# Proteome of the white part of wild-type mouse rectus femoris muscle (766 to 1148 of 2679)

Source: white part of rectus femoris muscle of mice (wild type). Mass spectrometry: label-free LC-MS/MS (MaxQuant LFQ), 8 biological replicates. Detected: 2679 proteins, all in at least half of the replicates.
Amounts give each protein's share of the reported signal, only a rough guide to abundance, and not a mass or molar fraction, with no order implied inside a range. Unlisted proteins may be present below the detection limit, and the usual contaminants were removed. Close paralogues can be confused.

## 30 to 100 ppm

| Symbol | Description |
| --- | --- |
| Aarsd1 | Alanyl-tRNA editing protein Aarsd1 |
| Acad9 | Complex I assembly factor ACAD9, mitochondrial |
| Acyp1 | Acylphosphatase-1 |
| Adprh | ADP-ribosylhydrolase ARH1 |
| Ahsa1 | Activator of 90 kDa heat shock protein ATPase homolog 1 |
| Aimp2 | Aminoacyl tRNA synthase complex-interacting multifunctional protein 2 |
| Ak3 | GTP:AMP phosphotransferase AK3, mitochondrial |
| Aldoart1 | Fructose-bisphosphate aldolase |
| Ap1b1 | AP-1 complex subunit beta-1 |
| Apmap | Adipocyte plasma membrane-associated protein |
| Apobec2 | C->U-editing enzyme APOBEC-2 |
| Apoo | MICOS complex subunit Mic26 |
| Arih1 | E3 ubiquitin-protein ligase ARIH1 |
| Aspn | Asporin |
| Atp5mk | ATP synthase F(0) complex subunit k, mitochondrial |
| Bcap31 | B-cell receptor-associated protein 31 |
| Bcl2l13 | Bcl-2-like protein 13 |
| Bsg | Basigin |
| Bzw2 | eIF5-mimic protein 1 |
| C5 | Complement C5 |
| Calu | Calumenin |
| Canx | Calnexin |
| Cavin2 | Caveolae-associated protein 2 |
| Cdc37 | Hsp90 co-chaperone Cdc37 |
| Cfd | Complement factor D |
| Chmp4b | Charged multivesicular body protein 4b |
| Chordc1 | Cysteine and histidine-rich domain-containing protein 1 |
| Ckb | Creatine kinase B-type |
| Cnpy2 | Protein canopy homolog 2 |
| Comt | Catechol O-methyltransferase |
| Cops7a | COP9 signalosome complex subunit 7a |
| Crot | Peroxisomal carnitine O-octanoyltransferase |
| Ctbp1 | C-terminal-binding protein 1 |
| Cul2 | Cullin-2 |
| Cyb5a | Cytochrome b5 |
| Czib | CXXC motif containing zinc binding protein |
| Dbt | Lipoamide acyltransferase component of branched-chain alpha-keto acid dehydrogenase complex, mitochondrial |
| Ech1 | Delta(3,5)-Delta(2,4)-dienoyl-CoA isomerase, mitochondrial |
| Ehd1 | EH domain-containing protein 1 |
| Eml1 | Echinoderm microtubule-associated protein-like 1 |
| Erap1 | Endoplasmic reticulum aminopeptidase 1 |
| Ethe1 | Persulfide dioxygenase ETHE1, mitochondrial |
| Fahd2a | Oxaloacetate tautomerase Fahd2a, mitochondrial |
| Fech | Ferrochelatase, mitochondrial |
| Fis1 | Mitochondrial fission 1 protein |
| Fmod | Fibromodulin |
| Fundc2 | FUN14 domain-containing protein 2 |
| Gfm1 | Elongation factor G, mitochondrial |
| Gmpr | GMP reductase 1 |
| Gnai2 | Guanine nucleotide-binding protein G(i) subunit alpha-2 |
| Gpx1 | Glutathione peroxidase 1 |
| Grpel1 | GrpE protein homolog 1, mitochondrial |
| Gspt1 | Eukaryotic peptide chain release factor GTP-binding subunit ERF3A |
| Gstk1 | Glutathione S-transferase kappa 1 |
| Gsto1 | Glutathione S-transferase omega-1 |
| Hal | Histidine ammonia-lyase |
| Hars1 | Histidine--tRNA ligase, cytoplasmic |
| Hdgf | Hepatoma-derived growth factor |
| Hmgcl | Hydroxymethylglutaryl-CoA lyase, mitochondrial |
| Hnrnpab | Heterogeneous nuclear ribonucleoprotein A/B |
| Hnrnpu | Heterogeneous nuclear ribonucleoprotein U |
| Hp | Haptoglobin |
| Hsd17b10 | 3-hydroxyacyl-CoA dehydrogenase type-2 |
| Huwe1 | E3 ubiquitin-protein ligase HUWE1 |
| Ighv1-31 | Ig heavy chain V region AC38 205.12 |
| Inmt | Indolethylamine N-methyltransferase |
| Ipo7 | Importin-7 |
| Itih1 | Inter-alpha-trypsin inhibitor heavy chain H1 |
| Ivd | Isovaleryl-CoA dehydrogenase, mitochondrial |
| Katnal2/Afg2a | Katanin p60 ATPase-containing subunit A-like 2 |
| Kpna4 | Importin subunit alpha-3 |
| Ktn1 | Kinectin 1 |
| L2hgdh | L-2-hydroxyglutarate dehydrogenase, mitochondrial |
| Lactb2 | Endoribonuclease LACTB2 |
| Lcmt1 | Leucine carboxyl methyltransferase 1 |
| Letm1 | Mitochondrial proton/calcium exchanger protein |
| Lmcd1 | LIM and cysteine-rich domains protein 1 |
| Map2k2 | Dual specificity mitogen-activated protein kinase kinase 2 |
| Map2k6 | Dual specificity mitogen-activated protein kinase kinase 6 |
| Mapk1 | Mitogen-activated protein kinase 1 |
| Memo1 | Protein MEMO1 |
| Mfap5 | Microfibrillar-associated protein 5 |
| Mtap | S-methyl-5'-thioadenosine phosphorylase |
| Mtpn | Myotrophin |
| Mup1/Mup18/Mup11 | Major urinary protein 1 |
| Mylk | Myosin light chain kinase, smooth muscle |
| Nans | N-acetylneuraminate-9-phosphate synthase |
| Naxd | ATP-dependent (S)-NAD(P)H-hydrate dehydratase |
| Ndufa13 | NADH dehydrogenase [ubiquinone] 1 alpha subcomplex subunit 13 |
| Ndufa7 | NADH dehydrogenase [ubiquinone] 1 alpha subcomplex subunit 7 |
| Ndufb9 | NADH dehydrogenase [ubiquinone] 1 beta subcomplex subunit 9 |
| Ndufc2 | NADH dehydrogenase [ubiquinone] 1 subunit C2 |
| Ndufs5 | NADH dehydrogenase [ubiquinone] iron-sulfur protein 5 |
| Nit1 | Deaminated glutathione amidase |
| Nucb1 | Nucleobindin-1 |
| Nup133 | Nuclear pore complex protein Nup133 |
| Pfkfb1 | 6-phosphofructo-2-kinase/fructose-2,6-bisphosphatase 1 |
| Pitrm1 | Presequence protease, mitochondrial |
| Pmpca | Mitochondrial-processing peptidase subunit alpha |
| Pnp | Purine nucleoside phosphorylase |
| Ppid | Peptidyl-prolyl cis-trans isomerase D |
| Ppp5c | Serine/threonine-protein phosphatase 5 |
| Prkab2 | 5'-AMP-activated protein kinase subunit beta-2 |
| Ptges3 | Prostaglandin E synthase 3 |
| Ptgr2 | Prostaglandin reductase 2 |
| Ptpa | Serine/threonine-protein phosphatase 2A activator |
| Ptrhd1 | Putative peptidyl-tRNA hydrolase PTRHD1 |
| Rab6a/Rab6b | Ras-related protein Rab-6A |
| Rack1 | Small ribosomal subunit protein RACK1 |
| Ranbp2 | E3 SUMO-protein ligase RanBP2 |
| Rps3a | Small ribosomal subunit protein eS1 |
| Rps4x | Small ribosomal subunit protein eS4 |
| Rps6ka3 | Ribosomal protein S6 kinase alpha-3 |
| Rps7 | Small ribosomal subunit protein eS7 |
| Sacm1l | Phosphatidylinositol-3-phosphatase SAC1 |
| Serpina1d | Alpha-1-antitrypsin 1-4 |
| Serpinf2 | Alpha-2-antiplasmin |
| Sgca | Alpha-sarcoglycan |
| Sirt2 | NAD-dependent protein deacetylase sirtuin-2 |
| Skp1 | S-phase kinase-associated protein 1 |
| Slirp | SRA stem-loop-interacting RNA-binding protein, mitochondrial |
| Stat5b | Signal transducer and activator of transcription 5B |
| Stim1 | Stromal interaction molecule 1 |
| Sumo2 | Small ubiquitin-related modifier 2 |
| Synj2bp | Synaptojanin-2-binding protein |
| Tacc2 | Transforming, acidic coiled-coil containing protein 2 |
| Tagln2 | Transgelin-2 |
| Tcap | Telethonin |
| Tecr | Very-long-chain enoyl-CoA reductase |
| Thnsl2 | Threonine synthase-like 2 |
| Tom1 | Target of Myb1 membrane trafficking protein |
| Tpd52l2 | Tumor protein D54 |
| Tst | Thiosulfate sulfurtransferase |
| Txndc17 | Thioredoxin domain-containing protein 17 |
| Ube2d2 | Ubiquitin-conjugating enzyme E2 D2 |
| Ubxn1 | UBX domain-containing protein 1 |
| Uso1 | General vesicular transport factor p115 |
| Usp47 | Ubiquitin carboxyl-terminal hydrolase 47 |
| Usp9x | Ubiquitin carboxyl-terminal hydrolase 9X |
| Vat1 | Synaptic vesicle membrane protein VAT-1 homolog |
| Ywhah | 14-3-3 protein eta |

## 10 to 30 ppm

| Gene | Description |
| --- | --- |
| Acaa1a/Acaa1b | 3-ketoacyl-CoA thiolase A, peroxisomal |
| Acaca | Acetyl-CoA carboxylase 1 |
| Acacb | Acetyl-CoA carboxylase 2 |
| Acot9/Acot10 | Acyl-coenzyme A thioesterase 9, mitochondrial |
| Acp6 | Lysophosphatidic acid phosphatase type 6 |
| Acss1 | Acetyl-coenzyme A synthetase 2-like, mitochondrial |
| Acy1 | Aminoacylase-1 |
| Adrm1 | Proteasomal ubiquitin receptor ADRM1 |
| Akt2 | RAC-beta serine/threonine-protein kinase |
| Anp32a | Acidic leucine-rich nuclear phosphoprotein 32 family member A |
| Anp32b | Acidic leucine-rich nuclear phosphoprotein 32 family member B |
| Ap2a2 | AP-2 complex subunit alpha-2 |
| Apip | Methylthioribulose-1-phosphate dehydratase |
| Arl8b | ADP-ribosylation factor-like protein 8B |
| Art3 | Ecto-ADP-ribosyltransferase 3 |
| Asph | Aspartyl/asparaginyl beta-hydroxylase |
| Atp1b1 | Sodium/potassium-transporting ATPase subunit beta-1 |
| Atp6v1b2 | V-type proton ATPase subunit B, brain isoform |
| Bckdhb | 2-oxoisovalerate dehydrogenase subunit beta, mitochondrial |
| Bola1 | BolA-like protein 1 |
| Bola2 | BolA-like protein 2 |
| C4b | Complement C4-B |
| Cand1 | Cullin-associated NEDD8-dissociated protein 1 |
| Cd36 | Platelet glycoprotein 4 |
| Clic4 | Chloride intracellular channel protein 4 |
| Clpp | ATP-dependent Clp protease proteolytic subunit, mitochondrial |
| Cltb | Clathrin light chain B |
| Cluh | Clustered mitochondria protein homolog |
| Col6a1 | Collagen alpha-1(VI) chain |
| Cops8 | COP9 signalosome complex subunit 8 |
| Cox7a1 | Cytochrome c oxidase subunit 7A1, mitochondrial |
| Cpped1 | Serine/threonine-protein phosphatase CPPED1 |
| Crip1 | Cysteine-rich protein 1 |
| Crk | Adapter molecule crk |
| Csde1 | Cold shock domain-containing protein E1 |
| Cul4a | Cullin-4A |
| Cyb5r1 | NADH-cytochrome b5 reductase 1 |
| Cyrib | CYFIP-related Rac1 interactor B |
| D2hgdh | D-2-hydroxyglutarate dehydrogenase, mitochondrial |
| Dag1 | Dystroglycan 1 |
| Dcun1d2 | DCN1-like protein 2 |
| Ddah1 | N(G),N(G)-dimethylarginine dimethylaminohydrolase 1 |
| Ddx39b | Spliceosome RNA helicase Ddx39b |
| Ddx3y | ATP-dependent RNA helicase DDX3Y |
| Dpysl3 | Dihydropyrimidinase-like 3 |
| Dstn | Destrin |
| Dtna | Dystrobrevin alpha |
| Dusp23 | Dual specificity protein phosphatase 23 |
| Eif3b | Eukaryotic translation initiation factor 3 subunit B |
| Eif3e | Eukaryotic translation initiation factor 3 subunit E |
| Eif3f | Eukaryotic translation initiation factor 3 subunit F |
| Eif3h | Eukaryotic translation initiation factor 3 subunit H |
| Eif3i | Eukaryotic translation initiation factor 3 subunit I |
| Eif3l | Eukaryotic translation initiation factor 3 subunit L |
| Eif3m | Eukaryotic translation initiation factor 3 subunit M |
| Eif4h | Eukaryotic translation initiation factor 4H |
| Epdr1 | Mammalian ependymin-related protein 1 |
| Epm2a | Laforin |
| F13a1 | Coagulation factor XIII A chain |
| Fam162a | Protein FAM162A |
| Fetub | Fetuin-B |
| Fkbp4 | Peptidyl-prolyl cis-trans isomerase FKBP4 |
| Fnta | Protein farnesyltransferase/geranylgeranyltransferase type-1 subunit alpha |
| Fsd2 | Fibronectin type III and SPRY domain-containing protein 2 |
| Fxn | Frataxin, mitochondrial |
| Fxr1 | RNA-binding protein FXR1 |
| G3bp1 | Ras GTPase-activating protein-binding protein 1 |
| Gaa | Lysosomal alpha-glucosidase |
| Gamt | Guanidinoacetate N-methyltransferase |
| Ganc | Neutral alpha-glucosidase C |
| Gc | Vitamin D-binding protein |
| Gda | Guanine deaminase |
| Gls | Glutaminase kidney isoform, mitochondrial |
| Gm8730 |  |
| Gmps | GMP synthase [glutamine-hydrolyzing] |
| Gnas | Guanine nucleotide-binding protein G(s) subunit alpha isoforms short |
| Gpc1 | Glypican-1 |
| Gpcpd1 | Glycerophosphocholine phosphodiesterase GPCPD1 |
| Gpt | Alanine aminotransferase 1 |
| Gpt2 | Alanine aminotransferase 2 |
| Gpx4 | Phospholipid hydroperoxide glutathione peroxidase GPX4 |
| Gstm4 | Glutathione S-transferase Mu 4 |
| H2ac12/H2aj/H2ac15/… | Histone H2A type 1-H |
| Hddc3 | Guanosine-3',5'-bis(diphosphate) 3'-pyrophosphohydrolase MESH1 |
| Hdhd5 | Haloacid dehalogenase-like hydrolase domain-containing 5 |
| Hif1an | Hypoxia-inducible factor 1-alpha inhibitor |
| Hint3 | Adenosine 5'-monophosphoramidase HINT3 |
| Hnrnpa1 | Heterogeneous nuclear ribonucleoprotein A1 |
| Hnrnpf | Heterogeneous nuclear ribonucleoprotein F |
| Hnrnph1 | Heterogeneous nuclear ribonucleoprotein H |
| Hnrnpl | Heterogeneous nuclear ribonucleoprotein L |
| Hrg | Histidine-rich glycoprotein |
| Hspb3 | Heat shock protein beta-3 |
| Hspb7 | Heat shock protein beta-7 |
| Ighg2b | Immunoglobulin heavy constant gamma 2B |
| Inhca | Inhibitor of carbonic anhydrase |
| Isoc2a | Isochorismatase domain-containing protein 2A |
| Itgb1 | Integrin beta-1 |
| Itih4 | Inter alpha-trypsin inhibitor, heavy chain 4 |
| Kera | Keratocan |
| Kif1b | Kinesin-like protein KIF1B |
| Klhl40 | Kelch-like protein 40 |
| Lgalsl | Galectin-related protein |
| Lmnb2 | Lamin-B2 |
| Lyn | Tyrosine-protein kinase Lyn |
| Manf | Mesencephalic astrocyte-derived neurotrophic factor |
| Maob | Amine oxidase [flavin-containing] B |
| Map2k4 | Dual specificity mitogen-activated protein kinase kinase 4 |
| Map6 | Microtubule-associated protein 6 |
| Mapk3 | Mitogen-activated protein kinase 3 |
| Mapk9 | Mitogen-activated protein kinase 9 |
| Mapre2 | Microtubule-associated protein RP/EB family member 2 |
| Mapt | Microtubule-associated protein tau |
| Mars1 | Methionine--tRNA ligase, cytoplasmic |
| Mat2b | Methionine adenosyltransferase 2 subunit beta |
| Mavs | Mitochondrial antiviral-signaling protein |
| Mbnl1/Mbnl2 | Muscleblind-like protein 1 |
| Metap2 | Methionine aminopeptidase 2 |
| Mgll | Monoglyceride lipase |
| Mrpl12 | Large ribosomal subunit protein bL12m |
| Mtch2 | Mitochondrial carrier homolog 2 |
| Mvp | Major vault protein |
| Mydgf | Myeloid-derived growth factor |
| Mypn | Myopalladin |
| Nae1 | NEDD8-activating enzyme E1 regulatory subunit |
| Napa | Alpha-soluble NSF attachment protein |
| Nceh1 | Neutral cholesterol ester hydrolase 1 |
| Ndufa2 | NADH dehydrogenase [ubiquinone] 1 alpha subcomplex subunit 2 |
| Ndufa5 | NADH dehydrogenase [ubiquinone] 1 alpha subcomplex subunit 5 |
| Ndufb2 | NADH dehydrogenase [ubiquinone] 1 beta subcomplex subunit 2, mitochondrial |
| Ndufb5 | NADH dehydrogenase [ubiquinone] 1 beta subcomplex subunit 5, mitochondrial |
| Ndufb8 | NADH dehydrogenase [ubiquinone] 1 beta subcomplex subunit 8, mitochondrial |
| Ndufs7 | NADH dehydrogenase [ubiquinone] iron-sulfur protein 7, mitochondrial |
| Nedd4 | E3 ubiquitin-protein ligase NEDD4 |
| Nek9 | Serine/threonine-protein kinase Nek9 |
| Nenf | Neudesin |
| Nme1 | Nucleoside diphosphate kinase A |
| Nploc4 | Nuclear protein localization protein 4 homolog |
| Npm1 | Nucleophosmin |
| Nptn | Neuroplastin |
| Orm1 | Alpha-1-acid glycoprotein 1 |
| Pacsin3 | Protein kinase C and casein kinase II substrate protein 3 |
| Pank4 | 4'-phosphopantetheine phosphatase |
| Pcbp2 | Poly(rC)-binding protein 2 |
| Pdxk | Pyridoxal kinase |
| Pfdn2 | Prefoldin subunit 2 |
| Phospho1 | Phosphoethanolamine/phosphocholine phosphatase |
| Plin3 | Perilipin-3 |
| Pls3 | Plastin-3 |
| Pmm2 | Phosphomannomutase 2 |
| Pmpcb | Mitochondrial-processing peptidase subunit beta |
| Pon2 | Serum paraoxonase/arylesterase 2 |
| Ppm1a | Protein phosphatase 1A |
| Ppt1 | Palmitoyl-protein thioesterase 1 |
| Prkacb | cAMP-dependent protein kinase catalytic subunit beta |
| Prkcsh | Glucosidase 2 subunit beta |
| Prmt1 | Protein arginine N-methyltransferase 1 |
| Prmt5 | Protein arginine N-methyltransferase 5 |
| Prpsap2 | Phosphoribosyl pyrophosphate synthase-associated protein 2 |
| Psmd5 | 26S proteasome non-ATPase regulatory subunit 5 |
| Psmd9 | 26S proteasome non-ATPase regulatory subunit 9 |
| Psme2 | Proteasome activator complex subunit 2 |
| Ptges2 | Prostaglandin E synthase 2 |
| Pura | Transcriptional activator protein Pur-alpha |
| Rab18 | Ras-related protein Rab-18 |
| Rab1b | Ras-related protein Rab-1B |
| Rab5c | Ras-related protein Rab-5C |
| Rabggta | Geranylgeranyl transferase type-2 subunit alpha |
| Rad23a | UV excision repair protein RAD23 |
| Ranbp1 | Ran-specific GTPase-activating protein |
| Rap1a | Ras-related protein Rap-1A |
| Rap1gds1 | Rap1 GTPase-GDP dissociation stimulator 1 |
| Rbbp7 | Histone-binding protein RBBP7 |
| Rbbp9 | Serine hydrolase RBBP9 |
| Rbm3 | RNA-binding protein 3 |
| Rfk | Riboflavin kinase |
| Rmdn1 | Regulator of microtubule dynamics protein 1 |
| Rnf123 | E3 ubiquitin-protein ligase RNF123 |
| Rplp1 | Large ribosomal subunit protein P1 |
| Rpn1 | Dolichyl-diphosphooligosaccharide--protein glycosyltransferase subunit 1 |
| Rps12 | Small ribosomal subunit protein eS12 |
| Rps16 | Small ribosomal subunit protein uS9 |
| Rps18 | Small ribosomal subunit protein uS13 |
| Rps19 | Small ribosomal subunit protein eS19 |
| Rps3 | Small ribosomal subunit protein uS3 |
| Rps8 | Small ribosomal subunit protein eS8 |
| Rraga/Rragb | Ras-related GTP-binding protein A |
| Rras | Ras-related protein R-Ras |
| Rsu1 | Ras suppressor protein 1 |
| S100a11 | Protein S100-A11 |
| Samhd1 | Deoxynucleoside triphosphate triphosphohydrolase SAMHD1 |
| Sdhc | Succinate dehydrogenase cytochrome b560 subunit, mitochondrial |
| Sec22b | Vesicle-trafficking protein SEC22b |
| Selenbp1/Selenbp2 | Methanethiol oxidase |
| Septin2 | Septin-2 |
| Septin7 | Septin-7 |
| Serpinh1 | Serpin H1 |
| Set | Protein SET |
| Sgcb | Beta-sarcoglycan |
| Sgta | Small glutamine-rich tetratricopeptide repeat-containing protein alpha |
| Sh3glb1 | Endophilin-B1 |
| Shmt1 | Serine hydroxymethyltransferase, cytosolic |
| Slc25a5 | ADP/ATP translocase 2 |
| Slc37a4 | Solute carrier family 37 (Glucose-6-phosphate transporter), member 4 |
| Smox | Spermine oxidase |
| Snx3 | Sorting nexin-3 |
| Sod3 | Extracellular superoxide dismutase [Cu-Zn] |
| Sorbs2 | Sorbin and SH3 domain-containing protein 2 |
| Spag9 | C-Jun-amino-terminal kinase-interacting protein 4 |
| Spryd4 | SPRY domain-containing protein 4 |
| Sra1 | Steroid receptor RNA activator 1 |
| Syne1 | Nesprin-1 |
| Sypl1 | Synaptophysin-like protein 1 |
| Tfg | TFG protein |
| Thbs4 | Thrombospondin-4 |
| Timm44 | Mitochondrial import inner membrane translocase subunit TIM44 |
| Tiprl | TIP41-like protein |
| Tmem109 | Voltage-gated monoatomic cation channel TMEM109 |
| Tmt1a | Methyltransferase like 7A1 |
| Tpp1 | Tripeptidyl-peptidase 1 |
| Trdn | Triadin |
| Tsfm | Elongation factor Ts, mitochondrial |
| Ttll12 | Tubulin--tyrosine ligase-like protein 12 |
| Tuba1b | Tubulin alpha-1B chain |
| Tuba8 | Tubulin alpha-8 chain |
| Txlnb | Beta-taxilin |
| Uba3 | NEDD8-activating enzyme E1 catalytic subunit |
| Ube2d1 | Ubiquitin-conjugating enzyme E2 D1 |
| Ubr4 | E3 ubiquitin-protein ligase UBR4 |
| Uchl5 | Ubiquitin carboxyl-terminal hydrolase isozyme L5 |
| Usp15 | Ubiquitin carboxyl-terminal hydrolase 15 |
| Usp24 | Ubiquitin carboxyl-terminal hydrolase 24 |
| Usp4 | Ubiquitin carboxyl-terminal hydrolase 4 |
| Utrn | Utrophin |
| Vbp1 | Prefoldin subunit 3 |
| Vwa8 | von Willebrand factor A domain-containing protein 8 |
| Xpnpep1 | Xaa-Pro aminopeptidase 1 |
| Xpo1 | Exportin-1 |
| Ybx1 | Y-box-binding protein 1 |
| Ykt6 | Synaptobrevin homolog YKT6 |
| Ywhaq | 14-3-3 protein theta |
| Zer1 | Protein zer-1 homolog |